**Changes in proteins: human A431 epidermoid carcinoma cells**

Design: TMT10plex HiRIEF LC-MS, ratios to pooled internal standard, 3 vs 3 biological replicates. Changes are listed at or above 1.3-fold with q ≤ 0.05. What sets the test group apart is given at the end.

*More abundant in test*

| symbol | accession | protein | fold change | same direction in |
| --- | --- | --- | --- | --- |
| ALPG | P10696 | Alkaline phosphatase, germ cell type | 2.2x | 3/3 |
| TMPRSS3 | P57727 | Transmembrane protease serine 3 | 2.1x | 3/3 |
| IGFBP3 | ENSP00000370476.4 | insulin like growth factor binding protein 3 | 1.7x | 3/3 |
| VTCN1 | Q7Z7D3 | V-set domain-containing T-cell activation inhibitor 1 | 1.7x | 3/3 |
| CDKN1B | P46527 | Cyclin-dependent kinase inhibitor 1B | 1.7x | 3/3 |
| NEDD9 | Q14511 | Enhancer of filamentation 1 | 1.6x | 3/3 |
| RND3 | P61587 | Rho-related GTP-binding protein RhoE | 1.6x | 3/3 |
| ALPP | P05187 | Alkaline phosphatase, placental type | 1.6x | 3/3 |
| CLIC3 | O95833 | Chloride intracellular channel protein 3 | 1.6x | 3/3 |
| FLVCR2 | ENSP00000452453.1 | feline leukemia virus subgroup C cellular receptor family member 2 | 1.5x | 3/3 |
| BCAS1 | ENSP00000360490.2 | breast carcinoma amplified sequence 1 | 1.5x | 3/3 |
| SDCBP2 | Q9H190 | Syntenin-2 | 1.5x | 3/3 |
| SMIM14 | Q96QK8 | Small integral membrane protein 14 | 1.5x | 3/3 |
| MUC4 | ENSP00000481623.1 | mucin 4, cell surface associated | 1.5x | 3/3 |
| STARD5 | Q9NSY2 | StAR-related lipid transfer protein 5 | 1.4x | 3/3 |
| STEAP4 | ENSP00000394399.1 | STEAP4 metalloreductase | 1.4x | 3/3 |
| ANXA9 | O76027 | Annexin A9 | 1.4x | 3/3 |
| METTL7A | ENSP00000450239.1 | methyltransferase like 7A | 1.4x | 3/3 |
| ABTB1 | Q969K4 | Ankyrin repeat and BTB/POZ domain-containing protein 1 | 1.4x | 3/3 |
| PSG5 | ENSP00000385250.1 | pregnancy specific beta-1-glycoprotein 5 | 1.4x | 3/3 |
| TGFB2 | P61812 | Transforming growth factor beta-2 proprotein | 1.4x | 3/3 |
| AKAP5 | P24588 | A-kinase anchor protein 5 | 1.4x | 3/3 |
| ATF3 | P18847 | Cyclic AMP-dependent transcription factor ATF-3 | 1.4x | 3/3 |
| MTUS1 | Q9ULD2 | Microtubule-associated tumor suppressor 1 | 1.4x | 3/3 |
| HSPB8 | Q9UJY1 | Heat shock protein beta-8 | 1.4x | 3/3 |
| TLR3 | O15455 | Toll-like receptor 3 | 1.4x | 3/3 |
| WNT10A | Q9GZT5 | Protein Wnt-10a | 1.4x | 3/3 |
| C11orf52 | ENSP00000436268.1 | chromosome 11 open reading frame 52 | 1.4x | 3/3 |
| CYP1B1 | Q16678 | Cytochrome P450 1B1 | 1.4x | 3/3 |
| VSIR | Q9H7M9 | V-type immunoglobulin domain-containing suppressor of T-cell activation | 1.4x | 3/3 |
| SLC9A9 | Q8IVB4 | Sodium/hydrogen exchanger 9 | 1.4x | 3/3 |
| S100P | P25815 | Protein S100-P | 1.3x | 3/3 |
| PDE5A | ENSP00000377957.1 | phosphodiesterase 5A | 1.3x | 3/3 |
| RHOBTB3 | O94955 | Rho-related BTB domain-containing protein 3 | 1.3x | 3/3 |
| FAAH2 | Q6GMR7 | Fatty-acid amide hydrolase 2 | 1.3x | 3/3 |
| ULK1 | O75385 | Serine/threonine-protein kinase ULK1 | 1.3x | 3/3 |
| ABHD4 | Q8TB40 | (Lyso)-N-acylphosphatidylethanolamine lipase | 1.3x | 3/3 |
| IFIT2 | P09913 | Interferon-induced protein with tetratricopeptide repeats 2 | 1.3x | 3/3 |

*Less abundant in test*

| gene | accession | name | fold change | same direction in |
| --- | --- | --- | --- | --- |
| DUSP4 | Q13115 | Dual specificity protein phosphatase 4 | 2.3x | 3/3 |
| FOSL1 | P15407 | Fos-related antigen 1 | 2.1x | 3/3 |
| MYC | P01106 | Myc proto-oncogene protein | 1.8x | 3/3 |
| ADAM19 | ENSP00000428376.1 | ADAM metallopeptidase domain 19 | 1.7x | 3/3 |
| SLC20A1 | Q8WUM9 | Sodium-dependent phosphate transporter 1 | 1.6x | 3/3 |
| PCLAF | ENSP00000452975.1 | PCNA clamp associated factor | 1.6x | 3/3 |
| PHLDA2 | Q53GA4 | Pleckstrin homology-like domain family A member 2 | 1.6x | 3/3 |
| SIX1 | ENSP00000247182.5 | SIX homeobox 1 | 1.6x | 3/3 |
| TOX2 | Q96NM4 | TOX high mobility group box family member 2 | 1.6x | 3/3 |
| MCM10 | ENSP00000367966.1 | minichromosome maintenance 10 replication initiation factor | 1.6x | 3/3 |
| THBD | P07204 | Thrombomodulin | 1.5x | 3/3 |
| CDC20 | Q12834 | Cell division cycle protein 20 homolog | 1.5x | 3/3 |
| NET1 | Q7Z628 | Neuroepithelial cell-transforming gene 1 protein | 1.5x | 3/3 |
| USP37 | Q86T82 | Ubiquitin carboxyl-terminal hydrolase 37 | 1.5x | 3/3 |
| CDCA7 | Q9BWT1 | Cell division cycle-associated protein 7 | 1.5x | 3/3 |
| TFAP4 | Q01664 | Transcription factor AP-4 | 1.5x | 3/3 |
| UBE2C | O00762 | Ubiquitin-conjugating enzyme E2 C | 1.5x | 3/3 |
| RAD54L | Q92698 | DNA repair and recombination protein RAD54-like | 1.5x | 3/3 |
| CDC6 | Q99741 | Cell division control protein 6 homolog | 1.5x | 3/3 |
| IL1A | P01583 | Interleukin-1 alpha | 1.5x | 3/3 |
| NETO2 | Q8NC67 | Neuropilin and tolloid-like protein 2 | 1.5x | 3/3 |
| FAM83A | Q86UY5 | Protein FAM83A | 1.5x | 3/3 |
| IVNS1ABP | Q9Y6Y0 | Influenza virus NS1A-binding protein | 1.5x | 3/3 |
| EPHA2 | P29317 | Ephrin type-A receptor 2 | 1.5x | 3/3 |
| E2F7 | Q96AV8 | Transcription factor E2F7 | 1.4x | 3/3 |
| CAMK2N1 | Q7Z7J9 | Calcium/calmodulin-dependent protein kinase II inhibitor 1 | 1.4x | 3/3 |
| CDC7 | O00311 | Cell division cycle 7-related protein kinase | 1.4x | 3/3 |
| SOX9 | P48436 | Transcription factor SOX-9 | 1.4x | 3/3 |
| E2F8 | A0AVK6 | Transcription factor E2F8 | 1.4x | 3/3 |
| ARL4C | P56559 | ADP-ribosylation factor-like protein 4C | 1.4x | 3/3 |
| TNS4 | Q8IZW8 | Tensin-4 | 1.4x | 3/3 |
| RRM2 | P31350 | Ribonucleoside-diphosphate reductase subunit M2 | 1.4x | 3/3 |
| CDCA3 | Q99618 | Cell division cycle-associated protein 3 | 1.4x | 3/3 |
| KIF18A | Q8NI77 | Kinesin-like protein KIF18A | 1.4x | 3/3 |
| ID1 | P41134 | DNA-binding protein inhibitor ID-1 | 1.4x | 3/3 |
| PRR11 | Q96HE9 | Proline-rich protein 11 | 1.4x | 3/3 |
| UBE2S | Q16763 | Ubiquitin-conjugating enzyme E2 S | 1.4x | 3/3 |
| WDR76 | Q9H967 | WD repeat-containing protein 76 | 1.4x | 3/3 |
| APEX2 | Q9UBZ4 | DNA-(apurinic or apyrimidinic site) endonuclease 2 | 1.4x | 3/3 |
| FOXM1 | Q08050 | Forkhead box protein M1 | 1.4x | 3/3 |
| SUV39H1 | O43463 | Histone-lysine N-methyltransferase SUV39H1 | 1.4x | 3/3 |
| GMNN | ENSP00000367293.2 | geminin, DNA replication inhibitor | 1.4x | 3/3 |
| RAD54B | Q9Y620 | DNA repair and recombination protein RAD54B | 1.4x | 3/3 |
| ECT2 | Q9H8V3 | Protein ECT2 | 1.4x | 3/3 |
| SMTN | P53814 | Smoothelin | 1.4x | 3/3 |
| ANLN | Q9NQW6 | Anillin | 1.4x | 3/3 |
| AURKB | Q96GD4 | Aurora kinase B | 1.4x | 3/3 |
| ORC6 | Q9Y5N6 | Origin recognition complex subunit 6 | 1.3x | 3/3 |
| PHLDA1 | Q8WV24 | Pleckstrin homology-like domain family A member 1 | 1.3x | 3/3 |
| DNA2 | P51530 | DNA replication ATP-dependent helicase/nuclease DNA2 | 1.3x | 3/3 |
| ESCO2 | Q56NI9 | N-acetyltransferase ESCO2 | 1.3x | 3/3 |
| TK1 | P04183 | Thymidine kinase, cytosolic | 1.3x | 3/3 |
| CKAP2 | Q8WWK9 | Cytoskeleton-associated protein 2 | 1.3x | 3/3 |
| ATAD2 | Q6PL18 | ATPase family AAA domain-containing protein 2 | 1.3x | 3/3 |
| EXO1 | Q9UQ84 | Exonuclease 1 | 1.3x | 3/3 |
| CTNNAL1 | Q9UBT7 | Alpha-catulin | 1.3x | 3/3 |
| RBBP8 | Q99708 | DNA endonuclease RBBP8 | 1.3x | 3/3 |
| RRN3 | Q9NYV6 | RNA polymerase I-specific transcription initiation factor RRN3 | 1.3x | 3/3 |
| GTSE1 | Q9NYZ3 | G2 and S phase-expressed protein 1 | 1.3x | 3/3 |
| TNFRSF10A | ENSP00000480778.1 | TNF receptor superfamily member 10a | 1.3x | 3/3 |
| DNMBP | ENSP00000489875.1 | dynamin binding protein | 1.3x | 3/3 |
| CCNB1 | P14635 | G2/mitotic-specific cyclin-B1 | 1.3x | 3/3 |
| SKA1 | Q96BD8 | SKA complex subunit 1 | 1.3x | 3/3 |
| SLBP | Q14493 | Histone RNA hairpin-binding protein | 1.3x | 3/3 |
| BIRC5 | O15392 | Baculoviral IAP repeat-containing protein 5 | 1.3x | 3/3 |
| LRRC58 | Q96CX6 | Leucine-rich repeat-containing protein 58 | 1.3x | 3/3 |
| TPX2 | Q9ULW0 | Targeting protein for Xklp2 | 1.3x | 3/3 |
| SKI | P12755 | Ski oncogene | 1.3x | 3/3 |
| CENPF | P49454 | Centromere protein F | 1.3x | 3/3 |

The two groups: gefitinib (24 h) vs untreated, both with control siRNA. A431 is a human epidermoid carcinoma cell line with amplified wild-type EGFR, widely used to study EGFR signalling. Cells were transfected with a non-targeting control siRNA for 24 h and then given fresh medium with or without 2.5 µM gefitinib, an EGFR tyrosine kinase inhibitor, for 24 h. This comparison shows the early adaptive response to EGFR blockade.

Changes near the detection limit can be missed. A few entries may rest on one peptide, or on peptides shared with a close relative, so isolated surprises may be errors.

Targets of MAPK/ERK signalling such as DUSP4, FOSL1 and MYC are among the most decreased proteins. Replication and mitosis proteins (CDC6, MCM10, CDC20, UBE2C) also fall while the CDK inhibitor p27 (CDKN1B) rises, which fits a slowdown of proliferation after EGFR inhibition.